# CDC27 – Cell division cycle 27, Chlorocebus sabaeus

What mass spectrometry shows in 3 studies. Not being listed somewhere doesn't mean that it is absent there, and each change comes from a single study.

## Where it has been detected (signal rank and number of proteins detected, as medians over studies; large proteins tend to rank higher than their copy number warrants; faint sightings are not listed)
  Vero E6 cells (Chlorocebus sabaeus with Severe acute respiratory syndrome coronavirus 2) | no. 1500 of 5200 (2 studies, 1400 to 1600)
  Vero E6 cells | no. 1700 of 5100 (2 studies, 1300 to 2200)
  COS-7 cells | no. 3300 of 7900 (1 study)